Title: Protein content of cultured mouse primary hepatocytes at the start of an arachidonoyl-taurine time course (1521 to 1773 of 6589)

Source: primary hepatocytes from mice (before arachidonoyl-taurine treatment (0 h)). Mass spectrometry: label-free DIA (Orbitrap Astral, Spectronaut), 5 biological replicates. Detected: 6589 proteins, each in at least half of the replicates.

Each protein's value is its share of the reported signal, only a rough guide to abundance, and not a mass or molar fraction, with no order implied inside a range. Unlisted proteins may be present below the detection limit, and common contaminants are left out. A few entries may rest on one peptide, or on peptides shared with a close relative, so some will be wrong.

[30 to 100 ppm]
gene	name
Abca9	ATP-binding cassette sub-family A member 9
Abcb10	ATP-binding cassette sub-family B member 10, mitochondrial
Abcc3	ATP-binding cassette sub-family C member 3
Abcc6	ATP-binding cassette sub-family C member 6
Acbd3	Golgi resident protein GCP60
Acly	ATP-citrate synthase
Aco1	Cytoplasmic aconitate hydratase
Acsl4	Long-chain-fatty-acid--CoA ligase 4
Aga	N(4)-(beta-N-acetylglucosaminyl)-L-asparaginase
Agpat3	1-acyl-sn-glycerol-3-phosphate acyltransferase gamma
Anxa2	Annexin A2
Arcn1	Coatomer subunit delta
Arf4	ADP-ribosylation factor 4
Arf5	ADP-ribosylation factor 5
Arhgdia	Rho GDP-dissociation inhibitor 1
Atp1a4	Sodium/potassium-transporting ATPase subunit alpha-4
Atp6v1f	V-type proton ATPase subunit F
Aup1	Lipid droplet-regulating VLDL assembly factor AUP1
B4galnt1	Beta-1,4 N-acetylgalactosaminyltransferase 1
B4galt1	Beta-1,4-galactosyltransferase 1
Baz1b	Tyrosine-protein kinase BAZ1B
Bcas2	Pre-mRNA-splicing factor SPF27
Bnip3l	BCL2/adenovirus E1B 19 kDa protein-interacting protein 3-like
Bola3	BolA-like protein 3
Bpnt1	3'(2'),5'-bisphosphate nucleotidase 1
Bri3bp	BRI3-binding protein
Bsdc1	BSD domain-containing protein 1
C2cd2	C2 domain-containing protein 2
Cavin1	Caveolae-associated protein 1
Cbr3	Carbonyl reductase [NADPH] 3
Cbx3	Chromobox protein homolog 3
Ccdc51	Mitochondrial potassium channel
Cd47	Leukocyte surface antigen CD47
Cd68	Macrosialin
Cfl2	Cofilin-2
Chchd10	Coiled-coil-helix-coiled-coil-helix domain containing 10
Cherp	Calcium homeostasis endoplasmic reticulum protein
Chp1	Calcineurin B homologous protein 1
Clcc1	Chloride channel CLIC-like protein 1
Clint1	Clathrin interactor 1
Cndp2	Cytosolic non-specific dipeptidase
Cobll1	Cordon-bleu protein-like 1
Col6a3	Collagen, type VI, alpha 3
Copa	Coatomer subunit alpha
Coq5	2-methoxy-6-polyprenyl-1,4-benzoquinol methylase, mitochondrial
Cr1l	Complement component receptor 1-like protein
Crat	Carnitine O-acetyltransferase
Cstf2	Cleavage stimulation factor subunit 2
Cstf2t	Cleavage stimulation factor subunit 2 tau variant
Cyp17a1	Steroid 17-alpha-hydroxylase/17,20 lyase
Cyp4a10	Cytochrome P450 4A10
Cyp4a14	Cytochrome P450 4A14
Ddx46	Probable ATP-dependent RNA helicase DDX46
Dek	Protein DEK
Dhodh	Dihydroorotate dehydrogenase (quinone), mitochondrial
Dkc1	H/ACA ribonucleoprotein complex subunit DKC1
Dnajb12	DnaJ homolog subfamily B member 12
Dnajc19	Mitochondrial import inner membrane translocase subunit TIM14
Dnpep	Aspartyl aminopeptidase
Dpys	Dihydropyrimidinase
Dsg2	Desmoglein-2
Efhd2	EF-hand domain-containing protein D2
Eif3f	Eukaryotic translation initiation factor 3 subunit F
Eif3h	Eukaryotic translation initiation factor 3 subunit H
Eif3i	Eukaryotic translation initiation factor 3 subunit I
Eif3k	Eukaryotic translation initiation factor 3 subunit K
Eif3l	Eukaryotic translation initiation factor 3 subunit L
Eif4b	Eukaryotic translation initiation factor 4B
Eif5	Eukaryotic translation initiation factor 5
Emc4	ER membrane protein complex subunit 4
Ergic1	Endoplasmic reticulum-Golgi intermediate compartment protein 1
Fabp5	Fatty acid-binding protein 5
Fads1	Acyl-CoA (8-3)-desaturase
Fcgrt	IgG receptor FcRn large subunit p51
Fdx2	Ferredoxin-2, mitochondrial
Fkbp5	Peptidyl-prolyl cis-trans isomerase FKBP5
Fmo4	Dimethylaniline monooxygenase [N-oxide-forming] 4
Fn1	Fibronectin
Galm	Galactose mutarotase
Gdi2	Rab GDP dissociation inhibitor beta
Gltpd2	Glycolipid transfer protein domain-containing protein 2
Gna13	Guanine nucleotide-binding protein subunit alpha-13
Gpd1l	Glycerol-3-phosphate dehydrogenase 1-like protein
Gpt	Alanine aminotransferase 1
Gsn	Gelsolin
H2-T23	H-2 class I histocompatibility antigen, D-37 alpha chain
Hacd3	Very-long-chain (3R)-3-hydroxyacyl-CoA dehydratase 3
Hcfc1	Host cell factor 1
Hdgf	Hepatoma-derived growth factor
Hip1r	Huntingtin-interacting protein 1-related protein
Hmgn2	Non-histone chromosomal protein HMG-17
Hp1bp3	Heterochromatin protein 1-binding protein 3
Hras	GTPase HRas
Hspa4	Heat shock 70 kDa protein 4
Idi1	Isopentenyl-diphosphate Delta-isomerase 1
Ik	Protein Red
Ilf3	Interleukin enhancer-binding factor 3
Irgm2	Immunity-related GTPase family M protein 2
Jup	Junction plakoglobin
Kcnk15	Potassium channel, subfamily K, member 15
Kng1	Kininogen-1
Lamtor1	Ragulator complex protein LAMTOR1
Lamtor3	Ragulator complex protein LAMTOR3
Lasp1	LIM and SH3 domain protein 1
Ldah	Lipid droplet-associated hydrolase
Lmf1	Lipase maturation factor 1
Lnpk	Endoplasmic reticulum junction formation protein lunapark
Lrrfip2	Leucine-rich repeat flightless-interacting protein 2
Lsm6	U6 snRNA-associated Sm-like protein LSm6
Lsr	Lipolysis-stimulated lipoprotein receptor
Lss	Lanosterol synthase
Map4k4	Mitogen-activated protein kinase kinase kinase kinase 4
Mcat	Malonyl-CoA-acyl carrier protein transacylase, mitochondrial
Mdn1	Midasin
Me1	NADP-dependent malic enzyme
Micos10	MICOS complex subunit Mic10
Mmaa	Methylmalonic aciduria type A homolog, mitochondrial
Mrpl1	Large ribosomal subunit protein uL1m
Mrpl10	Large ribosomal subunit protein uL10m
Mrpl14	Large ribosomal subunit protein uL14m
Mrpl17	Large ribosomal subunit protein bL17m
Mrpl38	Large ribosomal subunit protein mL38
Mrpl39	Large ribosomal subunit protein mL39
Mrpl40	Large ribosomal subunit protein mL40
Mrpl47	Large ribosomal subunit protein uL29m
Mrpl49	Large ribosomal subunit protein mL49
Mrpl53	Large ribosomal subunit protein mL53
Mrpl58	Large ribosomal subunit protein mL62
Mrps16	Small ribosomal subunit protein bS16m
Mrps18b	Small ribosomal subunit protein mS40
Mrps2	Small ribosomal subunit protein uS2m
Mrps26	Small ribosomal subunit protein mS26
Mrps30	Large ribosomal subunit protein mL65
Mrps31	Small ribosomal subunit protein mS31
Mrps34	Small ribosomal subunit protein mS34
Mrps7	Small ribosomal subunit protein uS7m
Mug2	Murinoglobulin-2
Mug5	Predicted gene 7298
Myh14	Myosin-14
Myo18a	Unconventional myosin-XVIIIa
Ncstn	Nicastrin
Ndufa11	NADH dehydrogenase [ubiquinone] 1 alpha subcomplex subunit 11
Ndufaf3	NADH dehydrogenase [ubiquinone] 1 alpha subcomplex assembly factor 3
Nln	Neurolysin, mitochondrial
Nop2	28S rRNA (cytosine-C(5))-methyltransferase
Nploc4	Nuclear protein localization protein 4 homolog
Nptn	Neuroplastin
Nqo2	Ribosyldihydronicotinamide dehydrogenase [quinone]
Nt5c3a	Cytosolic 5'-nucleotidase 3A
Nudt8	Mitochondrial coenzyme A diphosphatase NUDT8
Nup62	Nuclear pore glycoprotein p62
Nup93	Nuclear pore complex protein Nup93
Oasl1	2'-5'-oligoadenylate synthase-like protein 1
Oxa1l	Mitochondrial inner membrane protein OXA1L
Oxnad1	Oxidoreductase NAD-binding domain-containing protein 1
Pafah2	Platelet-activating factor acetylhydrolase 2, cytoplasmic
Pard3	Partitioning defective 3 homolog
Pdcd6	Programmed cell death protein 6
Pdlim5	PDZ and LIM domain protein 5
Pdxdc1	Pyridoxal-dependent decarboxylase domain-containing protein 1
Pex11a	Peroxisomal membrane protein 11A
Pex11b	Peroxisomal membrane protein 11B
Plg	Plasminogen
Pls3	Plastin-3
Pnp	Purine nucleoside phosphorylase
Pnpla8	Calcium-independent phospholipase A2-gamma
Ppp2ca	Serine/threonine-protein phosphatase 2A catalytic subunit alpha isoform
Prp4k	Serine/threonine-protein kinase PRP4 homolog
Prpf3	U4/U6 small nuclear ribonucleoprotein Prp3
Psma4	Proteasome subunit alpha type-4
Psma6	Proteasome subunit alpha type-6
Psmb1	Proteasome subunit beta type-1
Psmc5	26S proteasome regulatory subunit 8
Psmd1	26S proteasome non-ATPase regulatory subunit 1
Psmd7	26S proteasome non-ATPase regulatory subunit 7
Ptma	Prothymosin alpha
Q9CYS6	Uncharacterized protein C2orf72 homolog
Qki	KH domain-containing RNA-binding protein QKI
Rab5a	Ras-related protein Rab-5A
Rab9a	Ras-related protein Rab-9A
Rad23b	UV excision repair protein RAD23 homolog B
Ralb	Ras-related protein Ral-B
Rap2a	Ras-related protein Rap-2a
Rbm17	Splicing factor 45
Rbm3	RNA-binding protein 3
Rdh16	Retinol dehydrogenase 16
Rhog	Rho-related GTP-binding protein RhoG
Rlbp1	Retinaldehyde-binding protein 1
Rnf185	E3 ubiquitin-protein ligase RNF185
Rnps1	RNA-binding protein with serine-rich domain 1
Rpl32	Large ribosomal subunit protein eL32
Rpl36	Large ribosomal subunit protein eL36
Rps24	Small ribosomal subunit protein eS24
Ruvbl2	RuvB-like 2
Scamp3	Secretory carrier-associated membrane protein 3
Sco2	Protein SCO2 homolog, mitochondrial
Sec14l2	SEC14-like protein 2
Sec24a	Protein transport protein Sec24A
Selenoo	Protein adenylyltransferase SelO, mitochondrial
Septin9	Septin-9
Serpina1a/Serpina1c	Alpha-1-antitrypsin 1-1
Serpinc1	Antithrombin-III
Sf3b5	Splicing factor 3B subunit 5
Sgpl1	Sphingosine-1-phosphate lyase 1
Sh3bp5	SH3 domain-binding protein 5
Skp1	S-phase kinase-associated protein 1
Slc22a1	Solute carrier family 22 member 1
Slc25a23	Mitochondrial adenyl nucleotide antiporter SLC25A23
Slc25a45	Solute carrier family 25 member 45
Slc2a1	Solute carrier family 2, facilitated glucose transporter member 1
Slc38a4	Sodium-coupled neutral amino acid transporter 4
Slc4a4	Electrogenic sodium bicarbonate cotransporter 1
Slc6a12	Sodium- and chloride-dependent betaine transporter
Sltm	SAFB-like transcription modulator
Smu1	WD40 repeat-containing protein SMU1
Snrpb	Small nuclear ribonucleoprotein-associated protein B
Snrpb2	U2 small nuclear ribonucleoprotein B''
Snrpd1	Small nuclear ribonucleoprotein Sm D1
Snrpe	Small nuclear ribonucleoprotein E
Snrpf	Small nuclear ribonucleoprotein F
Snw1	SNW domain-containing protein 1
Snx2	Sorting nexin-2
Soat2	Sterol O-acyltransferase 2
Sorbs1	Sorbin and SH3 domain-containing protein 1
Spryd4	SPRY domain-containing protein 4
Srp72	Signal recognition particle subunit SRP72
Srsf11	Serine and arginine-rich splicing factor 11
St6gal1	Beta-galactoside alpha-2,6-sialyltransferase 1
Steap3	Metalloreductase STEAP3
Stom	Stomatin
Stx7	Syntaxin-7
Sult1d1	Sulfotransferase 1 family member D1
Taldo1	Transaldolase
Tap1	Antigen peptide transporter 1
Tap2	Antigen peptide transporter 2
Tcerg1	Transcription elongation regulator 1
Tha1	L-threonine aldolase
Them4	Acyl-coenzyme A thioesterase THEM4
Tial1	Nucleolysin TIAR
Tmem19	Transmembrane protein 19
Tmlhe	Trimethyllysine dioxygenase, mitochondrial
Tomm22	Mitochondrial import receptor subunit TOM22 homolog
Tomm6	Mitochondrial import receptor subunit TOM6 homolog
Top2b	DNA topoisomerase 2-beta
Tpd52l2	Tumor protein D54
Tubb5	Tubulin beta-5 chain
Txnl1	Thioredoxin-like protein 1
Uba1	Ubiquitin-like modifier-activating enzyme 1
Ugt1a6	UDP-glucuronosyltransferase 1A6
Xpnpep3	Xaa-Pro aminopeptidase 3
Ybx3	Y-box-binding protein 3
Zc3h11a	Zinc finger CCCH domain-containing protein 11A
Zc3hav1	Zinc finger CCCH-type antiviral protein 1